## IFI16 (Gamma-interferon-inducible protein 16), Macaca fascicularis

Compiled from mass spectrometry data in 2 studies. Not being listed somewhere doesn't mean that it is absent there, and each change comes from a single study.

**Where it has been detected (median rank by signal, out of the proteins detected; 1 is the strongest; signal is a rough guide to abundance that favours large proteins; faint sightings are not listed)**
- liver | #1400 of 4300 (1 study)
- spinal cord | #2900 of 5200 (1 study)
- cerebral cortex | #3600 of 5300 (1 study)